Arabidopsis thaliana Zn-dependent exopeptidases superfamily protein (At5g20660) [AT5G20660]

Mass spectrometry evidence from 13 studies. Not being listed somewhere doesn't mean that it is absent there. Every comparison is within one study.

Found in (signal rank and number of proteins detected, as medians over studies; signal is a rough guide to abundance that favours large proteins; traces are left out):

dry seed	#850 of 2800 (1 study)
root	#1900 of 7100 (4 studies, 1500 to 2500)
shoot	#2700 of 6100 (2 studies)
cultured cells	#2500 of 4700 (2 studies, 1600 to 3500)
leaf epidermis (Arabidopsis thaliana with Fusarium graminearum)	#2400 of 3600 (1 study)
whole plant	#3100 of 5500 (2 studies, 2600 to 3500)
seedling	#3000 of 4900 (2 studies, 2600 to 3500)

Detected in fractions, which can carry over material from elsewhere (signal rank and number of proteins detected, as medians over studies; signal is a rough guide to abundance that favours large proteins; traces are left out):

root, plasma membrane	#960 of 4800 (1 study)

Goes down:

Arabidopsis thaliana plants | nitrogen starvation vs control with nitrogen, in atg7 knockout | 2.3x (n=4)